# TGF-β treatment of primary human kidney tubular epithelial cells (treated set 1)

Primary tubular epithelial cells were isolated from normal human kidney tissue and sorted for aquaporin-1. They were then cultured for 48 h with or without recombinant TGF-β. TGF-β is the central profibrotic cytokine in kidney disease; it induces matrix and cytoskeletal genes and slows epithelial proliferation.

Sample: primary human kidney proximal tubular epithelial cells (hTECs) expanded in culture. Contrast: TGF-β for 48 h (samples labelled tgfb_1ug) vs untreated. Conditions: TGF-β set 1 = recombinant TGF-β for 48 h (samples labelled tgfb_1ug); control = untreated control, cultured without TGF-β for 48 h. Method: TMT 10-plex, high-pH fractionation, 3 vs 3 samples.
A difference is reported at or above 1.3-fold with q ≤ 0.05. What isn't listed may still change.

Of 9205 proteins tested, 52 were higher and 41 lower in “TGF-β set 1” than in “control”.

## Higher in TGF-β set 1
SLCO2A1 (Solute carrier organic anion transporter family member 2A1) [Q92959]: 1.9x, 3/3 agree; FLRT2 (Leucine-rich repeat transmembrane protein FLRT2) [O43155]: 1.9x, 3/3 agree; TGFBI (Transforming growth factor-beta-induced protein ig-h3) [Q15582]: 1.8x, 3/3 agree; CNN1 (Calponin-1) [P51911]: 1.8x, 3/3 agree; NOX4 (NADPH oxidase 4) [E9PPP2]: 1.8x, 3/3 agree; SH3BGR (SH3 domain-binding glutamic acid-rich protein) [P55822]: 1.7x, 3/3 agree; GATM (Glycine amidinotransferase, mitochondrial) [P50440]: 1.7x, 3/3 agree; CACHD1 (VWFA and cache domain-containing protein 1) [Q5VU97]: 1.7x, 3/3 agree; TSPAN2 (Tetraspanin) [B1AKP2]: 1.7x, 3/3 agree; EPPK1 (Epiplakin) [P58107]: 1.6x, 3/3 agree.
XYLT1 (Xylosyltransferase 1) [Q86Y38]: 1.5x, 3/3 agree; KCTD11 (BTB/POZ domain-containing protein KCTD11) [Q693B1]: 1.5x, 3/3 agree; GALNT16 (Polypeptide N-acetylgalactosaminyltransferase 16) [Q8N428]: 1.5x, 3/3 agree; LIPG (Endothelial lipase) [Q9Y5X9]: 1.5x, 3/3 agree; AMIGO2 (Amphoterin-induced protein 2) [Q86SJ2]: 1.4x, 3/3 agree; TNC (Tenascin) [P24821]: 1.4x, 3/3 agree; SLC29A1 (Equilibrative nucleoside transporter 1) [Q99808]: 1.4x, 3/3 agree; PODXL (Podocalyxin) [O00592]: 1.4x, 3/3 agree; ACOX3 (Peroxisomal acyl-coenzyme A oxidase 3) [O15254]: 1.4x, 3/3 agree; INHBA (Inhibin beta A chain) [P08476]: 1.4x, 3/3 agree.
JAG1 (Protein jagged-1) [P78504]: 1.4x, 3/3 agree; MEGF6 (Multiple epidermal growth factor-like domains protein 6) [O75095]: 1.4x, 3/3 agree; DSP (Desmoplakin) [P15924]: 1.4x, 3/3 agree; TAGLN (Transgelin) [Q01995]: 1.4x, 3/3 agree; HSPB1 (Heat shock protein beta-1) [P04792]: 1.4x, 3/3 agree; JPH2 (Junctophilin-2) [Q9BR39]: 1.4x, 3/3 agree; FOXS1 (Forkhead box protein S1) [O43638]: 1.4x, 3/3 agree; SLC34A3 (Sodium-dependent phosphate transport protein 2C) [Q8N130]: 1.4x, 3/3 agree; SPHK1 (Sphingosine kinase 1) [Q9NYA1]: 1.4x, 3/3 agree; DCLK2 (Serine/threonine-protein kinase DCLK2) [Q8N568]: 1.4x, 3/3 agree.
COL5A1 (Collagen alpha-1(V) chain) [P20908]: 1.3x, 3/3 agree; MISP (Mitotic interactor and substrate of PLK1) [Q8IVT2]: 1.3x, 3/3 agree; CTHRC1 (Collagen triple helix repeat-containing protein 1) [Q96CG8]: 1.3x, 3/3 agree; DGKI (Diacylglycerol kinase) [E7EWQ4]: 1.3x, 3/3 agree; SEMA7A (Semaphorin-7A) [O75326]: 1.3x, 3/3 agree; ENC1 (Ectoderm-neural cortex protein 1) [O14682]: 1.3x, 3/3 agree; LRRC17 (Leucine-rich repeat-containing protein 17) [Q8N6Y2]: 1.3x, 3/3 agree; P4HA3 (Prolyl 4-hydroxylase subunit alpha-3) [Q7Z4N8]: 1.3x, 3/3 agree; HBEGF (Proheparin-binding EGF-like growth factor) [Q99075]: 1.3x, 3/3 agree; HMGCR (3-hydroxy-3-methylglutaryl-coenzyme A reductase) [P04035]: 1.3x, 3/3 agree.
LIMK2 (LIM domain kinase 2) [P53671]: 1.3x, 3/3 agree; CHST11 (Carbohydrate sulfotransferase 11) [Q9NPF2]: 1.3x, 3/3 agree; SDC1 (Syndecan-1) [P18827]: 1.3x, 3/3 agree; SLC38A5 (Sodium-coupled neutral amino acid transporter 5) [Q8WUX1]: 1.3x, 3/3 agree; LMCD1 (LIM and cysteine-rich domains protein 1) [Q9NZU5]: 1.3x, 3/3 agree; TRPM3 (Transient receptor potential cation channel subfamily M member 3) [H7BYP1]: 1.3x, 3/3 agree; PTGS2 (Prostaglandin G/H synthase 2) [P35354]: 1.3x, 3/3 agree; GLIPR2 (Golgi-associated plant pathogenesis-related protein 1) [Q9H4G4]: 1.3x, 3/3 agree; PCDH1 (Protocadherin-1) [Q08174]: 1.3x, 3/3 agree; ANKRD1 (Ankyrin repeat domain-containing protein 1) [Q15327]: 1.3x, 3/3 agree.
GJA1 (Gap junction alpha-1 protein) [P17302]: 1.3x, 3/3 agree; LARGE1 (Xylosyl- and glucuronyltransferase LARGE1) [O95461]: 1.3x, 3/3 agree.

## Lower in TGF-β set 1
ACAN (Aggrecan core protein) [A0A087X1T7]: 2.1x, 3/3 agree; CLDN11 (Claudin-11) [O75508]: 1.9x, 3/3 agree; CPA4 (Carboxypeptidase A4) [Q9UI42]: 1.6x, 3/3 agree; LUM (Lumican) [P51884]: 1.6x, 3/3 agree; ITGB8 (Integrin beta-8) [P26012]: 1.6x, 3/3 agree; PBK (Lymphokine-activated killer T-cell-originated protein kinase) [Q96KB5]: 1.5x, 3/3 agree; PHLDA1 (Pleckstrin homology-like domain family A member 1) [Q8WV24]: 1.5x, 3/3 agree; SLC43A3 (Equilibrative nucleobase transporter 1) [Q8NBI5]: 1.5x, 3/3 agree; HAS2 (Hyaluronan synthase 2) [Q92819]: 1.5x, 3/3 agree; VCAM1 (Vascular cell adhesion protein 1) [P19320]: 1.5x, 3/3 agree; VSIR (V-type immunoglobulin domain-containing suppressor of T-cell activation) [Q9H7M9]: 1.5x, 3/3 agree; PTGIS (Prostacyclin synthase) [Q16647]: 1.5x, 3/3 agree; CEMIP (Cell migration-inducing and hyaluronan-binding protein) [Q8WUJ3]: 1.5x, 3/3 agree; SLC34A2 (Sodium-dependent phosphate transport protein 2B) [O95436]: 1.4x, 3/3 agree; LEPR (Leptin receptor) [P48357]: 1.4x, 3/3 agree; APOL3 (Apolipoprotein L3) [O95236]: 1.4x, 3/3 agree; SPC24 (Kinetochore protein Spc24) [K7ESQ2]: 1.4x, 3/3 agree; DENND2A (DENN domain-containing protein 2A) [Q9ULE3]: 1.4x, 3/3 agree; TOP2A (DNA topoisomerase 2-alpha) [P11388]: 1.4x, 3/3 agree; TNFAIP2 (Tumor necrosis factor alpha-induced protein 2) [Q03169]: 1.4x, 3/3 agree; NCALD (Neurocalcin-delta) [P61601]: 1.4x, 3/3 agree; MKI67 (Proliferation marker protein Ki-67) [P46013]: 1.4x, 3/3 agree.
CLEC4E (C-type lectin domain family 4 member E) [Q9ULY5]: 1.4x, 3/3 agree; SFRP1 (Secreted frizzled-related protein 1) [Q8N474]: 1.3x, 3/3 agree; NUF2 (Kinetochore protein Nuf2) [Q9BZD4]: 1.3x, 3/3 agree; OGDHL (2-oxoglutarate dehydrogenase-like, mitochondrial) [Q9ULD0]: 1.3x, 3/3 agree; FAM83B (Protein FAM83B) [Q5T0W9]: 1.3x, 3/3 agree; PLAT (Tissue-type plasminogen activator) [P00750]: 1.3x, 3/3 agree; TK1 (Thymidine kinase, cytosolic) [P04183]: 1.3x, 3/3 agree; MGP (Matrix Gla protein) [P08493]: 1.3x, 3/3 agree; SARG (Specifically androgen-regulated gene protein) [Q9BW04]: 1.3x, 3/3 agree; LTB (Lymphotoxin-beta) [Q06643]: 1.3x, 3/3 agree; SPNS2 (Sphingosine-1-phosphate transporter SPNS2) [Q8IVW8]: 1.3x, 3/3 agree; SYTL2 (Synaptotagmin-like protein 2) [Q9HCH5]: 1.3x, 3/3 agree; MGARP (Protein MGARP) [Q8TDB4]: 1.3x, 3/3 agree; SMAD3 (Mothers against decapentaplegic homolog 3) [P84022]: 1.3x, 3/3 agree; PLIN2 (Perilipin-2) [Q99541]: 1.3x, 3/3 agree; DHFR (Dihydrofolate reductase) [P00374]: 1.3x, 3/3 agree; KLHL13 (Kelch-like protein 13) [Q9P2N7]: 1.3x, 3/3 agree; OGFRL1 (Opioid growth factor receptor-like protein 1) [Q5TC84]: 1.3x, 3/3 agree; SYNPO2 (Synaptopodin-2) [Q9UMS6]: 1.3x, 3/3 agree.

Known TGF-β targets rise, including TGFBI, NOX4, tenascin, inhibin beta A, calponin-1 and transgelin. Proliferation proteins such as Ki-67, topoisomerase 2-alpha, thymidine kinase and NUF2 fall, which fits the growth-inhibiting effect of TGF-β. Fold changes are modest throughout.